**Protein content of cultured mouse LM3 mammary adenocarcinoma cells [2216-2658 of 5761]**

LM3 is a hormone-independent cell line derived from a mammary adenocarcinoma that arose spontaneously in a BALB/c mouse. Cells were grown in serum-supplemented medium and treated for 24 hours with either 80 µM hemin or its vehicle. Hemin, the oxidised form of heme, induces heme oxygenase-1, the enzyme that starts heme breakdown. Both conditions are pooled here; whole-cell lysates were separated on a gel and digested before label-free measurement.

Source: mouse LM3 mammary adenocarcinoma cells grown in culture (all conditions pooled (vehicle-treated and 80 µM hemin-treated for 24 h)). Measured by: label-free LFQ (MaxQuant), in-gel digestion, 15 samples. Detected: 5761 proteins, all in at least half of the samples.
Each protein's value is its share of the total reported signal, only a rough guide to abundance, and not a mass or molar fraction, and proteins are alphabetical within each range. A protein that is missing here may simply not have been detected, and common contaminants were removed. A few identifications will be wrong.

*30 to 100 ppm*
- Aaas
- Aak1
- Abhd14b
- Acot13
- Acox1
- Ado
- Agk
- Ago1
- Ago2
- Akr1b10
- Aldh4a1
- Ank3
- Anln
- Ap1s1
- Ap3m1
- Apool
- Araf
- Arf5
- Arfgap1
- Arfgef1
- Arl2
- Armc6
- Atp6ap2
- Aup1
- Bcap29
- Bccip
- Bphl
- Brd4
- Bud31
- Carhsp1
- Cbfb
- Cc2d1a
- Ccar2
- Ccdc22
- Cd47
- Cd63
- Cdk2
- Cdk4
- Cdkn2a
- Cdkn2aip
- Cep43
- Cfl2
- Chmp2a
- Cisd1
- Cisd2
- Cldn4
- Clns1a
- Cltb
- Cnot11
- Col7a1
- Cops7b
- Coro7
- Cotl1
- Crat
- Creg1
- Cryz
- Csk
- Csnk1d
- Ctr9
- Cttnbp2nl
- Cyp20a1
- Dcaf13
- Dcaf8
- Dcp1a
- Dctn3
- Dcun1d1
- Ddhd2
- Ddi2
- Dhrs7
- Dhx37
- Dnajb1
- Dnajc9
- Dus3l
- Dusp9
- Eci2
- Eefsec
- Eif2d
- Emc3
- Emg1
- Enoph1
- Epb41
- Eps15
- Etfdh
- Ethe1
- Exoc7
- Exosc4
- Exosc6
- Fads2
- Fads3
- Faf1
- Fam98a
- Fblim1
- Fbll1
- Fermt2
- Fgd3
- Fhl3
- Fhod1
- Fkbp11
- Fn1
- Fryl
- Fxn
- Fxr2
- Gale
- Galk2
- Gatad2b
- Gcdh
- Gclc
- Get4
- Ghitm
- Gja1
- Glb1
- Glrx
- Glrx5
- Glyr1
- Gnaq
- Gng5
- Gnl2
- Gstm5
- Gtf2f1
- Gtf3c4
- Guk1
- Gyg1
- H1f10
- Hars2
- Heatr5b
- Hells
- Herc4
- Hexb
- Hint2
- Hnrnph2
- Hpdl
- Ifi35
- Ilkap
- Imp4
- Ints1
- Ints3
- Isoc1
- Itgb5
- Itsn1
- Kif2a
- Klc1
- Klc3
- Larp4b
- Las1l
- Ldah
- Lgmn
- Lsg1
- Lsm12
- Lsm14a
- Ltn1
- M6pr
- Mad2l1
- Map7
- Mapk13
- Mark2
- Mat2b
- Mbnl3
- Mcu
- Met
- Mfap1b/Mfap1a
- Mff
- Micos13
- Mospd2
- Mrpl14
- Mrpl16
- Mrpl41
- Mrpl44
- Mrpl45
- Mrpl49
- Mrpl9
- Mrps24
- Mrps26
- Mrps6
- Mtco1
- Mtnd4
- Myl1/Myl3
- Myo1e
- Myo9b
- Ndufa2
- Ndufa5
- Ndufab1
- Ndufaf7
- Ndufb5
- Ndufs8
- Nectin2
- Nedd8
- Nfu1
- Niban1
- Nmt2
- Noa1
- Nol10
- Nol7
- Nol9
- Nop53
- Nsa2
- Nt5dc2
- Nubp2
- Nucks1
- Nudcd1
- Nup37
- Nxn
- Osbpl9
- Otud6b
- Paf1
- Pam16
- Papola
- Pcyox1l
- Pcyt1a
- Pdhx
- Pfdn4
- Phactr4
- Phf5a
- Pigt
- Pkn2
- Pkp4
- Plcd3
- Plcg1
- Plin2
- Pls1
- Pno1
- Poglut1
- Poglut2
- Polr1e
- Polr2c
- Ppfibp1
- Ppil4
- Ppp1cc
- Ppp1r13l
- Prim1
- Prmt3
- Psmf1
- Psmg1
- Ptgfrn
- Ptgr2
- Pum2
- Pwp2
- Qki
- Rab25
- Rab35
- Racgap1
- Rasa1
- Rbfox2/Rbfox1
- Rbm22
- Rbm47
- Rbm7
- Rcl1
- Rela
- Rell1
- Reps1
- Rexo2
- Rfc3
- Rhog
- Rif1
- Rin1
- Rnf20
- Rpa3
- Rpf1
- Rps6kb1
- Rrm1
- Rrm2
- Rrp15
- Rrp7a
- Saraf
- Sars2
- Scamp3
- Sccpdh
- Scd1
- Scly
- Sdad1
- Sec11a
- Sec13
- Sec14l2
- Sec24a
- Septin6
- Septin8
- Sf3b6
- Sh3bgrl3
- Shroom2
- Sigmar1
- Slc25a22
- Slc2a1
- Slc35a4
- Slc39a10
- Slc4a1ap
- Slc7a11
- Smarce1
- Smyd5
- Snrnp35
- Snx27
- Spag7
- Spcs3
- Specc1l
- Srek1
- Sri
- Srpk2
- St14
- Stag1
- Stard10
- Stat6
- Stbd1
- Stra6
- Stx12
- Sumo3
- Sun1
- Supv3l1
- Taco1
- Tax1bp3
- Tbcb
- Tbl1xr1
- Tbl2
- Thoc5
- Timm23
- Timm8b
- Timm9
- Tkfc
- Tm9sf3
- Tmco1
- Tmed4
- Tmem109
- Tmem11
- Tmem165
- Tmem209
- Tmem97
- Tmtc3
- Tom1
- Tor1aip2
- Tor1b
- Trappc3
- Trim47
- Trio
- Trip11
- Trmt5
- Twf2
- Ublcp1
- Ubxn7
- Ufc1
- Ufl1
- Unc45a
- Uprt
- Usp4
- Vac14
- Vps45
- Vps51
- Vta1
- Vwa8
- Wapl
- Washc4
- Wbp2
- Wdr6
- Wdr74
- Wdr75
- Wdr82
- Wrnip1
- Xrcc1
- Yrdc
- Zc3h11a
- Zc3h18
- Znf622
- Zng1
- Zw10

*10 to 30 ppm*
- Adgrl2
- Afg3l1
- Arih1
- Arl8a
- Ascc3
- Atg7
- Atp6ap1
- Casp8
- Ccdc137
- Cdc23
- Cert1
- Cmas
- Cnnm4
- Coq9
- Creb1
- Cux1
- Cwf19l1
- Cyp1b1
- Ddx41
- Dido1
- Ecsit
- Edc3
- Erlin1
- Exoc1
- F11r
- Faah
- Fam83h
- Frg1
- Fyttd1
- Git1
- Gosr2
- Gstz1
- Hdac2
- Hdgfl3
- Heatr6
- Iah1
- Ifitm3
- Imp3
- Impdh1
- Kdm1a
- Man2b2
- Mettl13
- Mettl2
- Mrpl23
- Mrps15
- Mrps28
- Mvk
- Naga
- Nbas
- Ncoa5
- Nop9
- Plekhg3
- Pola2
- Ppm1a
- Ppp4r1
- Ppp4r2
- Prkra
- Prxl2a
- Psme3ip1
- Psmg4
- Ptpmt1
- Pus10
- Pvr
- Pxdn
- Q6PIU9, Uncharacterized protein FLJ45252 homolog
- Rbbp6
- Rnf2
- Serpinh1
- Sh3kbp1
- Strn4
- Stt3b
- Stx5
- Taok1
- Tbc1d1
- Trim56
- Trmt11
- Ttc9c
- Tuba8
- Ubxn4
- Upf2
- Utp25
- Vps36
- Wdr77